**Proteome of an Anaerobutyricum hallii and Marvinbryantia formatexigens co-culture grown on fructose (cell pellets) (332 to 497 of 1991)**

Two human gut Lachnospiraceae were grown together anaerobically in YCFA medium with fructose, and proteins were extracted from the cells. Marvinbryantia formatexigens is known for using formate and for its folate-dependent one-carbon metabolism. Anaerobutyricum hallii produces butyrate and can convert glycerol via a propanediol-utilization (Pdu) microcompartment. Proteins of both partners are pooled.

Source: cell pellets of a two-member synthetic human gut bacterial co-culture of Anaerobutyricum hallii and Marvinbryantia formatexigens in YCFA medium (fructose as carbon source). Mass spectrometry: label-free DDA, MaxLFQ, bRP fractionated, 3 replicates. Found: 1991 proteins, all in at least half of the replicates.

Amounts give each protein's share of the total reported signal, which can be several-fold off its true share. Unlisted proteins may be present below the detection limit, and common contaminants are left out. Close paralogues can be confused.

{"id": "WP_021906679.1", "description": "carbamate kinase", "matched_species": "", "share (%)": 0.064}
{"id": "EET61100.1", "description": "nitroreductase family protein", "matched_species": "Marvinbryantia formatexigens", "share (%)": 0.064}
{"id": "EET59724.1", "description": "phosphate/phosphite/phosphonate ABC transporter, periplasmic binding protein", "matched_species": "Marvinbryantia formatexigens", "share (%)": 0.063}
{"id": "EET58257.1", "description": "glucose-1-phosphate adenylyltransferase", "matched_species": "Marvinbryantia formatexigens", "share (%)": 0.063}
{"id": "EET58402.1", "description": "ribosomal protein S18", "matched_species": "Marvinbryantia formatexigens", "share (%)": 0.063}
{"id": "WP_096240718.1", "description": "carboxyl transferase", "matched_species": "Anaerobutyricum hallii", "share (%)": 0.063}
{"id": "EET61623.1", "description": "isocitrate dehydrogenase, NADP-dependent", "matched_species": "Marvinbryantia formatexigens", "share (%)": 0.063}
{"id": "WP_096239391.1", "description": "LL-diaminopimelate aminotransferase", "matched_species": "Anaerobutyricum hallii", "share (%)": 0.062}
{"id": "EET61009.1", "description": "preprotein translocase, YajC subunit", "matched_species": "Marvinbryantia formatexigens", "share (%)": 0.062}
{"id": "EET60191.1", "description": "co-chaperone GrpE", "matched_species": "Marvinbryantia formatexigens", "share (%)": 0.062}
{"id": "EET60968.1", "description": "dipeptidase PepV", "matched_species": "Marvinbryantia formatexigens", "share (%)": 0.062}
{"id": "WP_096240271.1", "description": "phosphoribosylformylglycinamidine synthase", "matched_species": "Anaerobutyricum hallii", "share (%)": 0.061}
{"id": "WP_015520186.1", "description": "dihydroxy-acid dehydratase", "matched_species": "", "share (%)": 0.061}
{"id": "WP_096241314.1", "description": "Ig-like domain-containing protein", "matched_species": "Anaerobutyricum hallii", "share (%)": 0.061}
{"id": "WP_096239812.1", "description": "FprA family A-type flavoprotein", "matched_species": "Anaerobutyricum hallii", "share (%)": 0.061}
{"id": "WP_096239525.1", "description": "nickel-dependent lactate racemase", "matched_species": "Anaerobutyricum hallii", "share (%)": 0.061}
{"id": "EET60713.1", "description": "BMC domain protein", "matched_species": "Marvinbryantia formatexigens", "share (%)": 0.061}
{"id": "WP_006858099.1", "description": "fructose-6-phosphate aldolase", "matched_species": "Roseburia intestinalis", "share (%)": 0.06}
{"id": "WP_021908273.1", "description": "YebC/PmpR family DNA-binding transcriptional regulator", "matched_species": "", "share (%)": 0.06}
{"id": "WP_005933408.1", "description": "phospho-sugar mutase", "matched_species": "Faecalibacterium prausnitzii", "share (%)": 0.06}
{"id": "WP_021906964.1", "description": "ribose 5-phosphate isomerase B", "matched_species": "", "share (%)": 0.06}
{"id": "EET59895.1", "description": "phosphoribosylamine--glycine ligase", "matched_species": "Marvinbryantia formatexigens", "share (%)": 0.06}
{"id": "EET62808.1", "description": "mannonate dehydratase", "matched_species": "Marvinbryantia formatexigens", "share (%)": 0.06}
{"id": "EET62220.1", "description": "dihydrodipicolinate reductase", "matched_species": "Marvinbryantia formatexigens", "share (%)": 0.059}
{"id": "WP_096239214.1", "description": "shikimate dehydrogenase", "matched_species": "Anaerobutyricum hallii", "share (%)": 0.059}
{"id": "EET58229.1", "description": "basic membrane protein", "matched_species": "Marvinbryantia formatexigens", "share (%)": 0.059}
{"id": "WP_096240734.1", "description": "phosphoribosylformylglycinamidine cyclo-ligase", "matched_species": "Anaerobutyricum hallii", "share (%)": 0.058}
{"id": "EET60823.1", "description": "hypothetical protein BRYFOR_07286", "matched_species": "Marvinbryantia formatexigens", "share (%)": 0.058}
{"id": "EET62718.1", "description": "peptidase T", "matched_species": "Marvinbryantia formatexigens", "share (%)": 0.058}
{"id": "EET60042.1", "description": "peptide deformylase", "matched_species": "Marvinbryantia formatexigens", "share (%)": 0.058}
{"id": "WP_096241404.1", "description": "50S ribosomal protein L9", "matched_species": "Anaerobutyricum hallii", "share (%)": 0.058}
{"id": "WP_021908347.1", "description": "riboflavin synthase", "matched_species": "Anaerobutyricum hallii", "share (%)": 0.058}
{"id": "EET61442.1", "description": "ABC transporter, substrate-binding protein, family 5", "matched_species": "Marvinbryantia formatexigens", "share (%)": 0.058}
{"id": "WP_096241700.1", "description": "DNA-directed RNA polymerase subunit beta", "matched_species": "", "share (%)": 0.057}
{"id": "EET61434.1", "description": "nitrite/sulfite reductase ferredoxin domain protein", "matched_species": "Marvinbryantia formatexigens", "share (%)": 0.056}
{"id": "EET60709.1", "description": "BMC domain protein", "matched_species": "Marvinbryantia formatexigens", "share (%)": 0.056}
{"id": "EET59615.1", "description": "NlpC/P60 family protein", "matched_species": "Marvinbryantia formatexigens", "share (%)": 0.056}
{"id": "WP_021907261.1", "description": "3-isopropylmalate dehydrogenase", "matched_species": "", "share (%)": 0.056}
{"id": "EET58520.1", "description": "alanine--tRNA ligase", "matched_species": "Marvinbryantia formatexigens", "share (%)": 0.056}
{"id": "EET59161.1", "description": "hypothetical protein BRYFOR_08875", "matched_species": "Marvinbryantia formatexigens", "share (%)": 0.056}
{"id": "EET59399.1", "description": "acetolactate synthase, small subunit", "matched_species": "Marvinbryantia formatexigens", "share (%)": 0.056}
{"id": "WP_096240864.1", "description": "hydratase", "matched_species": "Anaerobutyricum hallii", "share (%)": 0.055}
{"id": "WP_021908157.1", "description": "phosphoribosylaminoimidazolecarboxamide formyltransferase", "matched_species": "", "share (%)": 0.055}
{"id": "WP_096241341.1", "description": "UDP-glucose 4-epimerase GalE", "matched_species": "", "share (%)": 0.055}
{"id": "EET61097.1", "description": "CobW/P47K family protein", "matched_species": "Marvinbryantia formatexigens", "share (%)": 0.055}
{"id": "EET59595.1", "description": "phosphorylase, glycogen/starch/alpha-glucan family", "matched_species": "Marvinbryantia formatexigens", "share (%)": 0.055}
{"id": "EET59376.1", "description": "phenylalanine--tRNA ligase, beta subunit", "matched_species": "Marvinbryantia formatexigens", "share (%)": 0.055}
{"id": "EET59943.1", "description": "Hsp20/alpha crystallin family protein", "matched_species": "Marvinbryantia formatexigens", "share (%)": 0.055}
{"id": "EET60107.1", "description": "ribosomal protein S19", "matched_species": "Marvinbryantia formatexigens", "share (%)": 0.055}
{"id": "EET62521.1", "description": "hypothetical protein BRYFOR_05556", "matched_species": "Marvinbryantia formatexigens", "share (%)": 0.054}
{"id": "EET62150.1", "description": "hypothetical protein BRYFOR_05814", "matched_species": "Marvinbryantia formatexigens", "share (%)": 0.054}
{"id": "WP_096238992.1", "description": "SPFH/Band 7/PHB domain protein", "matched_species": "", "share (%)": 0.053}
{"id": "WP_096241110.1", "description": "rod shape-determining protein", "matched_species": "", "share (%)": 0.053}
{"id": "EET59896.1", "description": "hypothetical protein BRYFOR_08019", "matched_species": "Marvinbryantia formatexigens", "share (%)": 0.053}
{"id": "EET60699.1", "description": "ethanolamine utilization protein EutQ", "matched_species": "Marvinbryantia formatexigens", "share (%)": 0.053}
{"id": "WP_021908115.1", "description": "ribosome-associated translation inhibitor RaiA", "matched_species": "", "share (%)": 0.053}
{"id": "WP_096240751.1", "description": "rod shape-determining protein", "matched_species": "", "share (%)": 0.052}
{"id": "WP_096240927.1", "description": "2-C-methyl-D-erythritol 4-phosphate cytidylyltransferase", "matched_species": "", "share (%)": 0.052}
{"id": "WP_096239717.1", "description": "hypothetical protein", "matched_species": "", "share (%)": 0.052}
{"id": "EET61925.1", "description": "translation initiation factor IF-3", "matched_species": "Marvinbryantia formatexigens", "share (%)": 0.052}
{"id": "CS5B02G481100.1", "description": "", "matched_species": "", "share (%)": 0.051}
{"id": "WP_096240385.1", "description": "SEC-C domain-containing protein", "matched_species": "", "share (%)": 0.051}
{"id": "EET58271.1", "description": "phosphoglucosamine mutase, partial", "matched_species": "Marvinbryantia formatexigens", "share (%)": 0.051}
{"id": "EET62499.1", "description": "alpha amylase, catalytic domain protein", "matched_species": "Marvinbryantia formatexigens", "share (%)": 0.051}
{"id": "WP_021907152.1", "description": "electron transfer flavoprotein subunit alpha/FixB family protein", "matched_species": "", "share (%)": 0.051}
{"id": "WP_005347536.1", "description": "30S ribosomal protein S17", "matched_species": "Anaerobutyricum hallii", "share (%)": 0.051}
{"id": "WP_005347529.1", "description": "30S ribosomal protein S19", "matched_species": "", "share (%)": 0.051}
{"id": "WP_005350505.1", "description": "BMC domain-containing protein", "matched_species": "", "share (%)": 0.05}
{"id": "EET60791.1", "description": "sugar ABC transporter, periplasmic sugar-binding protein", "matched_species": "Marvinbryantia formatexigens", "share (%)": 0.05}
{"id": "WP_096239422.1", "description": "rubrerythrin family protein", "matched_species": "Anaerobutyricum hallii", "share (%)": 0.05}
{"id": "EET59807.1", "description": "YqeY-like protein", "matched_species": "Marvinbryantia formatexigens", "share (%)": 0.05}
{"id": "WP_021907615.1", "description": "PFL family protein", "matched_species": "", "share (%)": 0.05}
{"id": "EET59387.1", "description": "kinase, PfkB family", "matched_species": "Marvinbryantia formatexigens", "share (%)": 0.049}
{"id": "WP_096241603.1", "description": "preprotein translocase subunit YajC", "matched_species": "", "share (%)": 0.049}
{"id": "WP_096239622.1", "description": "cytidylate kinase-like family protein", "matched_species": "", "share (%)": 0.049}
{"id": "EET62351.1", "description": "putative Glutamate-1-semialdehyde 2,1-aminomutase", "matched_species": "Marvinbryantia formatexigens", "share (%)": 0.049}
{"id": "WP_021906682.1", "description": "RidA family protein", "matched_species": "", "share (%)": 0.049}
{"id": "EET61677.1", "description": "CobQ/CobB/MinD/ParA nucleotide binding domain protein", "matched_species": "Marvinbryantia formatexigens", "share (%)": 0.049}
{"id": "EET60536.1", "description": "hypothetical protein BRYFOR_07353", "matched_species": "Marvinbryantia formatexigens", "share (%)": 0.049}
{"id": "WP_096239564.1", "description": "elongation factor G", "matched_species": "Anaerobutyricum hallii", "share (%)": 0.048}
{"id": "EET62222.1", "description": "EDD domain protein, DegV family", "matched_species": "Marvinbryantia formatexigens", "share (%)": 0.048}
{"id": "WP_021907914.1", "description": "adenylosuccinate lyase", "matched_species": "Anaerobutyricum hallii", "share (%)": 0.048}
{"id": "EET60034.1", "description": "DNA-directed RNA polymerase, beta' subunit", "matched_species": "Marvinbryantia formatexigens", "share (%)": 0.048}
{"id": "WP_021908150.1", "description": "glycerol dehydrogenase", "matched_species": "", "share (%)": 0.048}
{"id": "WP_096241138.1", "description": "F0F1 ATP synthase subunit beta", "matched_species": "Anaerobutyricum hallii", "share (%)": 0.048}
{"id": "EET61052.1", "description": "DAK2 domain fusion protein YloV", "matched_species": "Marvinbryantia formatexigens", "share (%)": 0.048}
{"id": "EET60862.1", "description": "hypothetical protein BRYFOR_07325", "matched_species": "Marvinbryantia formatexigens", "share (%)": 0.047}
{"id": "EET61014.1", "description": "phosphoserine transaminase", "matched_species": "Marvinbryantia formatexigens", "share (%)": 0.047}
{"id": "EET58887.1", "description": "serine--tRNA ligase", "matched_species": "Marvinbryantia formatexigens", "share (%)": 0.047}
{"id": "EET62664.1", "description": "arabinose-binding protein", "matched_species": "Marvinbryantia formatexigens", "share (%)": 0.047}
{"id": "EET58426.1", "description": "ribosomal protein L27", "matched_species": "Marvinbryantia formatexigens", "share (%)": 0.046}
{"id": "WP_021907108.1", "description": "orotate phosphoribosyltransferase", "matched_species": "", "share (%)": 0.046}
{"id": "EET58400.1", "description": "ribosomal protein S6", "matched_species": "Marvinbryantia formatexigens", "share (%)": 0.046}
{"id": "EET60219.1", "description": "response regulator receiver domain protein", "matched_species": "Marvinbryantia formatexigens", "share (%)": 0.046}
{"id": "EET60581.1", "description": "2-C-methyl-D-erythritol 4-phosphate cytidylyltransferase", "matched_species": "Marvinbryantia formatexigens", "share (%)": 0.046}
{"id": "EET62232.1", "description": "CTP synthase", "matched_species": "Marvinbryantia formatexigens", "share (%)": 0.046}
{"id": "EET60127.1", "description": "translation initiation factor IF-1", "matched_species": "Marvinbryantia formatexigens", "share (%)": 0.046}
{"id": "EET61121.1", "description": "SH3 domain protein", "matched_species": "Marvinbryantia formatexigens", "share (%)": 0.046}
{"id": "EET61011.1", "description": "dihydroxy-acid dehydratase", "matched_species": "Marvinbryantia formatexigens", "share (%)": 0.046}
{"id": "WP_096240386.1", "description": "hypothetical protein", "matched_species": "Anaerobutyricum hallii", "share (%)": 0.046}
{"id": "EET60660.1", "description": "dTDP-glucose 4,6-dehydratase", "matched_species": "Marvinbryantia formatexigens", "share (%)": 0.045}
{"id": "EET61126.1", "description": "ornithine carbamoyltransferase", "matched_species": "Marvinbryantia formatexigens", "share (%)": 0.045}
{"id": "EET60714.1", "description": "ethanolamine ammonia-lyase, light subunit", "matched_species": "Marvinbryantia formatexigens", "share (%)": 0.045}
{"id": "EET59603.1", "description": "proline--tRNA ligase", "matched_species": "Marvinbryantia formatexigens", "share (%)": 0.045}
{"id": "WP_096238916.1", "description": "serine--tRNA ligase", "matched_species": "Anaerobutyricum hallii", "share (%)": 0.045}
{"id": "EET61104.1", "description": "hypothetical protein BRYFOR_06748", "matched_species": "Marvinbryantia formatexigens", "share (%)": 0.045}
{"id": "EET59698.1", "description": "glutamate--ammonia ligase, catalytic domain protein", "matched_species": "Marvinbryantia formatexigens", "share (%)": 0.045}
{"id": "EET61827.1", "description": "adenylosuccinate lyase", "matched_species": "Marvinbryantia formatexigens", "share (%)": 0.045}
{"id": "EET60014.1", "description": "glycine--tRNA ligase", "matched_species": "Marvinbryantia formatexigens", "share (%)": 0.045}
{"id": "EET59775.1", "description": "cysteine--tRNA ligase", "matched_species": "Marvinbryantia formatexigens", "share (%)": 0.045}
{"id": "EET62660.1", "description": "Alpha-L-arabinofuranosidase domain protein", "matched_species": "Marvinbryantia formatexigens", "share (%)": 0.044}
{"id": "WP_096239388.1", "description": "carbamoyl-phosphate synthase large subunit", "matched_species": "Anaerobutyricum hallii", "share (%)": 0.044}
{"id": "WP_096239873.1", "description": "glutamine synthetase type III", "matched_species": "Anaerobutyricum hallii", "share (%)": 0.044}
{"id": "WP_021907023.1", "description": "fructose-6-phosphate aldolase", "matched_species": "", "share (%)": 0.044}
{"id": "WP_096238846.1", "description": "Fe-S-containing hydro-lyase", "matched_species": "Anaerobutyricum hallii", "share (%)": 0.044}
{"id": "WP_021907745.1", "description": "serine hydroxymethyltransferase", "matched_species": "", "share (%)": 0.044}
{"id": "EET61696.1", "description": "hypothetical protein BRYFOR_06379", "matched_species": "Marvinbryantia formatexigens", "share (%)": 0.044}
{"id": "EET62678.1", "description": "acetyl-CoA carboxylase, carboxyl transferase, alpha subunit", "matched_species": "Marvinbryantia formatexigens", "share (%)": 0.044}
{"id": "EET62838.1", "description": "ABC transporter, solute-binding protein", "matched_species": "Marvinbryantia formatexigens", "share (%)": 0.044}
{"id": "EET61221.1", "description": "ABC transporter, solute-binding protein", "matched_species": "Marvinbryantia formatexigens", "share (%)": 0.043}
{"id": "WP_096241377.1", "description": "glucose-1-phosphate adenylyltransferase subunit GlgD", "matched_species": "Anaerobutyricum hallii", "share (%)": 0.043}
{"id": "EET59791.1", "description": "carbohydrate kinase, FGGY family protein", "matched_species": "Marvinbryantia formatexigens", "share (%)": 0.043}
{"id": "WP_096241417.1", "description": "D-alanine--D-alanine ligase", "matched_species": "", "share (%)": 0.043}
{"id": "EET59876.1", "description": "orotidine 5'-phosphate decarboxylase", "matched_species": "Marvinbryantia formatexigens", "share (%)": 0.043}
{"id": "EET60949.1", "description": "RecA protein", "matched_species": "Marvinbryantia formatexigens", "share (%)": 0.043}
{"id": "EET62602.1", "description": "ATP synthase F1, delta subunit", "matched_species": "Marvinbryantia formatexigens", "share (%)": 0.043}
{"id": "EET58624.1", "description": "putative transcription termination factor NusA", "matched_species": "Marvinbryantia formatexigens", "share (%)": 0.043}
{"id": "EET61048.1", "description": "sporulation protein YtfJ", "matched_species": "Marvinbryantia formatexigens", "share (%)": 0.043}
{"id": "WP_021907797.1", "description": "translational GTPase TypA", "matched_species": "", "share (%)": 0.043}
{"id": "WP_005344620.1", "description": "translation initiation factor IF-1", "matched_species": "", "share (%)": 0.042}
{"id": "WP_096238924.1", "description": "AMP-binding protein", "matched_species": "", "share (%)": 0.042}
{"id": "EET62203.1", "description": "ABC transporter, substrate-binding protein, family 5", "matched_species": "Marvinbryantia formatexigens", "share (%)": 0.042}
{"id": "EET61927.1", "description": "ribosomal protein L20", "matched_species": "Marvinbryantia formatexigens", "share (%)": 0.042}
{"id": "EET59004.1", "description": "conserved hypothetical protein TIGR03905", "matched_species": "Marvinbryantia formatexigens", "share (%)": 0.042}
{"id": "EET58392.1", "description": "4Fe-4S binding domain protein", "matched_species": "Marvinbryantia formatexigens", "share (%)": 0.042}
{"id": "WP_096240487.1", "description": "NADPH-dependent glutamate synthase", "matched_species": "Anaerobutyricum hallii", "share (%)": 0.042}
{"id": "EET59395.1", "description": "3-isopropylmalate dehydratase, large subunit", "matched_species": "Marvinbryantia formatexigens", "share (%)": 0.042}
{"id": "EET62963.1", "description": "trigger factor", "matched_species": "Marvinbryantia formatexigens", "share (%)": 0.042}
{"id": "EET60715.1", "description": "ethanolamine ammonia-lyase, large subunit", "matched_species": "Marvinbryantia formatexigens", "share (%)": 0.042}
{"id": "WP_096240846.1", "description": "histidine--tRNA ligase", "matched_species": "Anaerobutyricum hallii", "share (%)": 0.042}
{"id": "WP_021907271.1", "description": "basic amino acid ABC transporter substrate-binding protein", "matched_species": "Anaerobutyricum hallii", "share (%)": 0.042}
{"id": "EET61563.1", "description": "hypothetical protein BRYFOR_06246", "matched_species": "Marvinbryantia formatexigens", "share (%)": 0.041}
{"id": "EET61917.1", "description": "threonine--tRNA ligase", "matched_species": "Marvinbryantia formatexigens", "share (%)": 0.041}
{"id": "EET58213.1", "description": "translation initiation factor IF-2, partial", "matched_species": "Marvinbryantia formatexigens", "share (%)": 0.041}
{"id": "EET61596.1", "description": "hypothetical protein BRYFOR_06279", "matched_species": "Marvinbryantia formatexigens", "share (%)": 0.041}
{"id": "WP_096241539.1", "description": "UDP-N-acetylmuramoyl-L-alanyl-D-glutamate--2,6-diaminopimelate ligase", "matched_species": "Anaerobutyricum hallii", "share (%)": 0.041}
{"id": "EET60661.1", "description": "dTDP-4-dehydrorhamnose reductase", "matched_species": "Marvinbryantia formatexigens", "share (%)": 0.041}
{"id": "WP_096239070.1", "description": "PTS transporter subunit EIIA", "matched_species": "Anaerobutyricum hallii", "share (%)": 0.041}
{"id": "EET60021.1", "description": "purine nucleoside phosphorylase", "matched_species": "Marvinbryantia formatexigens", "share (%)": 0.041}
{"id": "EET61591.1", "description": "glutamate-5-semialdehyde dehydrogenase", "matched_species": "Marvinbryantia formatexigens", "share (%)": 0.041}
{"id": "EET62620.1", "description": "alpha amylase, catalytic domain protein", "matched_species": "Marvinbryantia formatexigens", "share (%)": 0.041}
{"id": "WP_096239360.1", "description": "alpha-hydroxy-acid oxidizing protein", "matched_species": "", "share (%)": 0.041}
{"id": "EET59612.1", "description": "phosphopentomutase", "matched_species": "Marvinbryantia formatexigens", "share (%)": 0.041}
{"id": "EET60175.1", "description": "hypothetical protein BRYFOR_07735", "matched_species": "Marvinbryantia formatexigens", "share (%)": 0.04}
{"id": "EET62677.1", "description": "acetyl-CoA carboxylase, carboxyl transferase, beta subunit", "matched_species": "Marvinbryantia formatexigens", "share (%)": 0.04}
{"id": "EET62513.1", "description": "export membrane protein SecD", "matched_species": "Marvinbryantia formatexigens", "share (%)": 0.04}
{"id": "EET60193.1", "description": "chaperone protein DnaJ", "matched_species": "Marvinbryantia formatexigens", "share (%)": 0.04}
{"id": "CS2B02G340300.1", "description": "", "matched_species": "", "share (%)": 0.04}
{"id": "WP_096241574.1", "description": "glycine--tRNA ligase", "matched_species": "Anaerobutyricum hallii", "share (%)": 0.04}
{"id": "WP_021906989.1", "description": "3-phosphoserine/phosphohydroxythreonine transaminase", "matched_species": "", "share (%)": 0.039}
{"id": "EET58977.1", "description": "30S ribosomal protein S11", "matched_species": "Marvinbryantia formatexigens", "share (%)": 0.039}
{"id": "EET58448.1", "description": "glycogen/starch synthase, ADP-glucose type", "matched_species": "Marvinbryantia formatexigens", "share (%)": 0.039}
{"id": "WP_096239258.1", "description": "6-phosphofructokinase", "matched_species": "Anaerobutyricum hallii", "share (%)": 0.039}
{"id": "EET61699.1", "description": "hypothetical protein BRYFOR_06382", "matched_species": "Marvinbryantia formatexigens", "share (%)": 0.039}
{"id": "EET62893.1", "description": "aminopeptidase I zinc metalloprotease (M18)", "matched_species": "Marvinbryantia formatexigens", "share (%)": 0.039}
{"id": "WP_096239080.1", "description": "proline--tRNA ligase", "matched_species": "Anaerobutyricum hallii", "share (%)": 0.039}